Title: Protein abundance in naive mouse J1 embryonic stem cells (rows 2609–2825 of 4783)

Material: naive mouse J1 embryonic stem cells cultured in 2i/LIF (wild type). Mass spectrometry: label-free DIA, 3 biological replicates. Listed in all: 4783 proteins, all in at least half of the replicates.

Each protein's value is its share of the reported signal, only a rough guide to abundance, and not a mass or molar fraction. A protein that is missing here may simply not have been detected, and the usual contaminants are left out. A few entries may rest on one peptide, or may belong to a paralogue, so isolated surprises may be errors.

rank,symbol,protein id,protein name,amount (ppm)
2609,Anxa5,P48036,Annexin A5,33
2610,Cep55,Q8BT07,Centrosomal protein of 55 kDa,33
2611,Slc12a2,P55012,Solute carrier family 12 member 2,33
2612,Cpsf1,Q9EPU4,Cleavage and polyadenylation specificity factor subunit 1,33
2613,Ddx3y,Q62095,ATP-dependent RNA helicase DDX3Y,33
2614,Dcaf7,P61963,DDB1- and CUL4-associated factor 7,33
2615,Mtx1,P47802,Metaxin-1,33
2616,Atp6v1h,Q8BVE3,V-type proton ATPase subunit H,33
2617,Ndufa11,Q9D8B4,NADH dehydrogenase [ubiquinone] 1 alpha subcomplex subunit 11,33
2618,Crot,Q9DC50,Peroxisomal carnitine O-octanoyltransferase,33
2619,Med18,Q9CZ82,Mediator of RNA polymerase II transcription subunit 18,33
2620,Crk,Q64010,Adapter molecule crk,33
2621,Nectin2,P32507,Nectin-2,32
2622,Srp19,G5E8T3,Signal recognition particle 19 kDa protein,32
2623,Tmem43,Q9DBS1,Transmembrane protein 43,32
2624,Dhx33,Q80VY9,ATP-dependent RNA helicase DHX33,32
2625,Washc1,Q8VDD8,WASH complex subunit 1,32
2626,Wasf2,Q8BH43,Actin-binding protein WASF2,32
2627,Bcas3,Q8CCN5,BCAS3 microtubule associated cell migration factor,32
2628,Cdca8,Q8BHX3,Borealin,32
2629,Swap70,Q6A028,Switch-associated protein 70,32
2630,Seh1l,Q8R2U0,Nucleoporin SEH1,32
2631,Ap3m1,Q9JKC8,AP-3 complex subunit mu-1,32
2632,Ranbp10,Q6VN19,Ran-binding protein 10,32
2633,Slc16a1,P53986,Monocarboxylate transporter 1,32
2634,Rdh11,Q9QYF1,Retinol dehydrogenase 11,32
2635,Fam32a,Q9CR80,Protein FAM32A,32
2636,Ube2a,Q9Z255,Ubiquitin-conjugating enzyme E2 A,32
2637,Stx3,Q64704,Syntaxin-3,32
2638,Tsr2,Q8C8T8,Pre-rRNA-processing protein TSR2 homolog,32
2639,Uck2,Q99PM9,Uridine-cytidine kinase 2,32
2640,Ubxn4,Q8VCH8,UBX domain-containing protein 4,32
2641,Rhot1,Q8BG51,Mitochondrial Rho GTPase 1,32
2642,Ube2f,Q9CY34,NEDD8-conjugating enzyme UBE2F,32
2643,Zmym4,A2A791,Zinc finger MYM-type protein 4,32
2644,Usp19,J3KMM1,Ubiquitin carboxyl-terminal hydrolase 19,32
2645,Dpf2,Q61103,Zinc finger protein ubi-d4,32
2646,Ppip5k2,Q6ZQB6,Inositol hexakisphosphate and diphosphoinositol-pentakisphosphate kinase 2,32
2647,Mrps15,Q9DC71,Small ribosomal subunit protein uS15m,32
2648,Fundc2,Q9D6K8,FUN14 domain-containing protein 2,32
2649,Psmg3,Q9CZH3,Proteasome assembly chaperone 3,32
2650,Map7d1,A2AJI0,MAP7 domain-containing protein 1,32
2651,Prkci,Q62074,Protein kinase C iota type,32
2652,Smad4,P97471,Mothers against decapentaplegic homolog 4,32
2653,Mettl5,Q8K1A0,rRNA N(6)-adenosine-methyltransferase METTL5,32
2654,Ifrd2,Q9D8U0,Interferon-related developmental regulator 2,32
2655,Nkap,Q9D0F4,NF-kappa-B-activating protein,32
2656,Odf2,A3KGV1,Outer dense fiber protein 2,32
2657,Fpgs,P48760,"Folylpolyglutamate synthase, mitochondrial",32
2658,Mrpl50,Q8VDT9,Large ribosomal subunit protein mL50,32
2659,Calr4,Q3TQS0,Calreticulin,32
2660,Sap30bp,Q02614,SAP30-binding protein,32
2661,Stx16,Q8BVI5,Syntaxin-16,32
2662,Exoc7,O35250,Exocyst complex component 7,32
2663,Pcyt2,Q922E4,Ethanolamine-phosphate cytidylyltransferase,32
2664,Fam3c,Q91VU0,Protein FAM3C,32
2665,Cnpy4,Q8BQ47,Protein canopy homolog 4,32
2666,Pum1,Q80U78,Pumilio homolog 1,32
2667,Ppif,Q99KR7,"Peptidyl-prolyl cis-trans isomerase F, mitochondrial",32
2668,Ppp4r3a,Q6P2K6,Serine/threonine-protein phosphatase 4 regulatory subunit 3A,32
2669,Ykt6,Q9CQW1,Synaptobrevin homolog YKT6,31
2670,Pdpk1,Q9Z2A0,3-phosphoinositide-dependent protein kinase 1,31
2671,Ccdc43,Q9CR29,Coiled-coil domain-containing protein 43,31
2672,Dlgap5,Q8K4R9,Disks large-associated protein 5,31
2673,Pds5b,Q4VA53,Sister chromatid cohesion protein PDS5 homolog B,31
2674,Dhdh,Q9DBB8,"Trans-1,2-dihydrobenzene-1,2-diol dehydrogenase",31
2675,Myg1,Q9JK81,MYG1 exonuclease,31
2676,Naa35,Q6PHQ8,"N-alpha-acetyltransferase 35, NatC auxiliary subunit",31
2677,Aarsd1,Q3THG9,Alanyl-tRNA editing protein Aarsd1,31
2678,Tmed7,D3YZZ5,Transmembrane emp24 domain-containing protein 7,31
2679,Mnd1,Q8K396,Meiotic nuclear division protein 1 homolog,31
2680,Zfp91,Q62511,E3 ubiquitin-protein ligase ZFP91,31
2681,N4bp1,Q6A037,NEDD4-binding protein 1,31
2682,Rcn2,Q8BP92,Reticulocalbin-2,31
2683,Tax1bp1,Q3UKC1,Tax1-binding protein 1 homolog,31
2684,Mrpl17,Q9D8P4,Large ribosomal subunit protein bL17m,31
2685,Timm10,P62073,Mitochondrial import inner membrane translocase subunit Tim10,31
2686,Wdr33,Q8K4P0,pre-mRNA 3' end processing protein WDR33,31
2687,Fabp5,Q05816,Fatty acid-binding protein 5,31
2688,Cep43,Q66JX5,Centrosomal protein 43,31
2689,Atxn3,Q9CVD2,Ataxin-3,31
2690,Osbpl11,Q8CI95,Oxysterol-binding protein-related protein 11,31
2691,As3mt,Q91WU5,Arsenite methyltransferase,31
2692,Srpra,Q9DBG7,Signal recognition particle receptor subunit alpha,31
2693,Efl1,Q8C0D5,Elongation factor-like GTPase 1,31
2694,Thoc5,A0A0R4J0J6,THO complex 5,31
2695,Rab5if,Q9CQT9,GEL complex subunit OPTI,31
2696,Chmp7,Q8R1T1,Charged multivesicular body protein 7,31
2697,Cdkn2aip,Q8BI72,CDKN2A-interacting protein,31
2698,Mrpl15,Q9CPR5,Large ribosomal subunit protein uL15m,31
2699,Zc3h14,Q8BJ05,Zinc finger CCCH domain-containing protein 14,31
2700,Mepce,Q8K3A9,7SK snRNA methylphosphate capping enzyme,31
2701,Rprd1a,Q8VDS4,Regulation of nuclear pre-mRNA domain-containing protein 1A,31
2702,Yars2,Q8BYL4,"Tyrosine--tRNA ligase, mitochondrial",31
2703,Anxa2,P07356,Annexin A2,31
2704,Clasp2,Q8BRT1,CLIP-associating protein 2,31
2705,Gnl3l,Q6PGG6,Guanine nucleotide-binding protein-like 3-like protein,31
2706,Mrps18c,Q8R2L5,Small ribosomal subunit protein bS18m,31
2707,Jade1,Q6ZPI0,Protein Jade-1,31
2708,Tktl2,Q9D4D4,Transketolase-like protein 2,31
2709,Acad9,Q8JZN5,"Complex I assembly factor ACAD9, mitochondrial",31
2710,Mcl1,P97287,Induced myeloid leukemia cell differentiation protein Mcl-1 homolog,31
2711,Ivns1abp,Q920Q8,Influenza virus NS1A-binding protein homolog,31
2712,Ndc80,Q9D0F1,Kinetochore protein NDC80 homolog,30
2713,Golga2,Q921M4,Golgin subfamily A member 2,30
2714,Pdxk,Q8K183,Pyridoxal kinase,30
2715,Trmt10c,Q3UFY8,tRNA methyltransferase 10 homolog C,30
2716,Kdsr,Q6GV12,3-ketodihydrosphingosine reductase,30
2717,Tbx3,P70324,T-box transcription factor TBX3,30
2718,Ube3a,O08759,Ubiquitin-protein ligase E3A,30
2719,Tmed9,Q99KF1,Transmembrane emp24 domain-containing protein 9,30
2720,Slc1a4,O35874,Neutral amino acid transporter A,30
2721,Prkaa1,Q5EG47,5'-AMP-activated protein kinase catalytic subunit alpha-1,30
2722,Fkbp15,Q6P9Q6,FK506-binding protein 15,30
2723,Dnajc6,Q80TZ3,Auxilin,30
2724,S100a13,P97352,Protein S100-A13,30
2725,Grtp1,Q9D3N8,Growth hormone-regulated TBC protein 1,30
2726,Nmral1,Q8K2T1,NmrA-like family domain-containing protein 1,30
2727,Tbcd,Q8BYA0,Tubulin-specific chaperone D,30
2728,Mvb12a,Q78HU3,Multivesicular body subunit 12A,30
2729,Ndc1,Q8VCB1,Nucleoporin NDC1,30
2730,Rwdd4,Q9CPR1,RWD domain-containing protein 4,30
2731,Pwp1,Q99LL5,Periodic tryptophan protein 1 homolog,30
2732,Cep162,Q6ZQ06,Centrosomal protein of 162 kDa,30
2733,Ndufb6,Q3UIU2,NADH dehydrogenase [ubiquinone] 1 beta subcomplex subunit 6,30
2734,Thoc3,Q8VE80,THO complex subunit 3,30
2735,Cpox,P36552,"Oxygen-dependent coproporphyrinogen-III oxidase, mitochondrial",30
2736,Med27,Q9DB40,Mediator of RNA polymerase II transcription subunit 27,30
2737,Adprh,P54923,ADP-ribosylhydrolase ARH1,30
2738,Hmgn5,Q9JL35,High mobility group nucleosome-binding domain-containing protein 5,30
2739,Tuba3a,P05214,Tubulin alpha-3 chain,30
2740,Tsen34,Q8BMZ5,tRNA-splicing endonuclease subunit Sen34,30
2741,Crnkl1,P63154,Crooked neck-like protein 1,30
2742,Vipas39,Q8BGQ1,Spermatogenesis-defective protein 39 homolog,30
2743,Bag4,Q8CI61,BAG family molecular chaperone regulator 4,30
2744,Mrpl14,Q9D1I6,Large ribosomal subunit protein uL14m,30
2745,Ccar2,Q8VDP4,Cell cycle and apoptosis regulator protein 2,30
2746,Hsd17b11,Q9EQ06,Estradiol 17-beta-dehydrogenase 11,30
2747,Ubr4,A2AN08,E3 ubiquitin-protein ligase UBR4,30
2748,Akap8l,Q9R0L7,A-kinase anchor protein 8-like,30
2749,Zw10,O54692,Centromere/kinetochore protein zw10 homolog,30
2750,Polr2j,O08740,DNA-directed RNA polymerase II subunit RPB11,30
2751,Dhtkd1,A2ATU0,2-oxoadipate dehydrogenase complex component E1,30
2752,Rere,Q80TZ9,Arginine-glutamic acid dipeptide repeats protein,30
2753,Dhcr24,Q8VCH6,Delta(24)-sterol reductase,30
2754,Pdcl3,Q8BVF2,Phosducin-like protein 3,30
2755,Gm56451,A0A338P6I9,"Predicted gene, 56451",30
2756,Wiz,F6ZBR8,Widely-interspaced zinc finger motifs,30
2757,Ing5,Q9D8Y8,Inhibitor of growth protein 5,30
2758,Slc7a5,Q9Z127,Large neutral amino acids transporter small subunit 1,30
2759,Q3TQI7,Q3TQI7,Splicing factor C9orf78 homolog,30
2760,Nmt2,O70311,Glycylpeptide N-tetradecanoyltransferase 2,30
2761,Ints9,Q8K114,Integrator complex subunit 9,30
2762,Sox15,P43267,Transcription factor SOX-15,30
2763,Slc35a4,A0A087WQH8,,30
2764,Ndufa1,O35683,NADH dehydrogenase [ubiquinone] 1 alpha subcomplex subunit 1,30
2765,Sdad1,Q80UZ2,Protein SDA1 homolog,30
2766,Gins1,Q9CZ15,DNA replication complex GINS protein PSF1,29
2767,Stau1,A2A5R8,Double-stranded RNA-binding protein Staufen homolog 1,29
2768,Creld2,Q9CYA0,Protein disulfide isomerase Creld2,29
2769,Sugp1,Q8CH02,SURP and G-patch domain-containing protein 1,29
2770,Gnpda2,Q9CRC9,Glucosamine-6-phosphate deaminase 2,29
2771,Dag1,Q62165,Dystroglycan 1,29
2772,Zc3h18,Q0P678,Zinc finger CCCH domain-containing protein 18,29
2773,Casc3,Q8K3W3,Protein CASC3,29
2774,Orc3,Q9JK30,Origin recognition complex subunit 3,29
2775,Rabggtb,P53612,Geranylgeranyl transferase type-2 subunit beta,29
2776,Mtres1,Q9CQF4,Mitochondrial transcription rescue factor 1,29
2777,Sms,P97355,Spermine synthase,29
2778,Brd3,Q8K2F0,Bromodomain-containing protein 3,29
2779,Dvl2,Q60838,Segment polarity protein dishevelled homolog DVL-2,29
2780,Thoc6,Q5U4D9,THO complex subunit 6 homolog,29
2781,Tbl1x,Q9QXE7,F-box-like/WD repeat-containing protein TBL1X,29
2782,Smg7,Q5RJH6,Nonsense-mediated mRNA decay factor SMG7,29
2783,Mrps35,Q8BJZ4,Small ribosomal subunit protein mS35,29
2784,Gng5,Q80SZ7,Guanine nucleotide-binding protein G(I)/G(S)/G(O) subunit gamma-5,29
2785,Fkbp2,P45878,Peptidyl-prolyl cis-trans isomerase FKBP2,29
2786,Ppp1r2,Q9DCL8,Protein phosphatase inhibitor 2,29
2787,Metap1,Q8BP48,Methionine aminopeptidase 1,29
2788,Ints1,Q6P4S8,Integrator complex subunit 1,29
2789,Dctn1,O08788,Dynactin subunit 1,29
2790,Tdrd12,Q9CWU0,Putative ATP-dependent RNA helicase TDRD12,29
2791,Ilk,O55222,Scaffold protein ILK,29
2792,Ctdspl2,Q8BG15,CTD small phosphatase-like protein 2,29
2793,Cars2,Q8BYM8,"Probable cysteine--tRNA ligase, mitochondrial",29
2794,Nt5c,Q9JM14,"5'(3')-deoxyribonucleotidase, cytosolic type",29
2795,Nol10,Q5RJG1,Nucleolar protein 10,29
2796,Rad51,Q08297,DNA repair protein RAD51 homolog 1,29
2797,Cops7b,Q8BV13,COP9 signalosome complex subunit 7b,29
2798,Pold2,O35654,DNA polymerase delta subunit 2,29
2799,Grpel2,O88396,"GrpE protein homolog 2, mitochondrial",29
2800,Xaf1,Q5NBU8,XIAP-associated factor 1,29
2801,Epn2,Q8CHU3,Epsin-2,29
2802,Eif4ebp2,P70445,Eukaryotic translation initiation factor 4E-binding protein 2,29
2803,Rprd2,Q6NXI6,Regulation of nuclear pre-mRNA domain-containing protein 2,29
2804,Pea15,Q62048,Astrocytic phosphoprotein PEA-15,29
2805,Ndufv3,Q3U422,NADH:ubiquinone oxidoreductase core subunit V3,29
2806,Rptor,Q8K4Q0,Regulatory-associated protein of mTOR,29
2807,Snrnp27,Q8K194,U4/U6.U5 small nuclear ribonucleoprotein 27 kDa protein,29
2808,Mrpl10,Q3TBW2,Large ribosomal subunit protein uL10m,29
2809,Zdhhc13,Q9CWU2,Palmitoyltransferase ZDHHC13,29
2810,Psmg2,Q9EST4,Proteasome assembly chaperone 2,29
2811,Lztfl1,Q9JHQ5,Leucine zipper transcription factor-like protein 1,29
2812,Calcoco1,Q8CGU1,Calcium-binding and coiled-coil domain-containing protein 1,29
2813,Cfap36,Q8C6E0,Cilia- and flagella-associated protein 36,29
2814,Aspscr1,Q8VBT9,Tether containing UBX domain for GLUT4,29
2815,Hnrnph2,P70333,Heterogeneous nuclear ribonucleoprotein H2,29
2816,Mcm3ap,Q9WUU9,Germinal-center associated nuclear protein,28
2817,Mrpl24,Q9CQ06,Large ribosomal subunit protein uL24m,28
2818,Tfdp1,Q08639,Transcription factor Dp-1,28
2819,Hirip3,Q8BLH7,HIRA-interacting protein 3,28
2820,AU018091,E9PWS4,Expressed sequence AU018091,28
2821,Vps72,Q62481,Vacuolar protein sorting-associated protein 72 homolog,28
2822,Mrps2,Q924T2,Small ribosomal subunit protein uS2m,28
2823,Hmmr,Q00547,Hyaluronan mediated motility receptor,28
2824,Relch,Q148V7,RAB11-binding protein RELCH,28
2825,Zmat2,Q9CPW7,Zinc finger matrin-type protein 2,28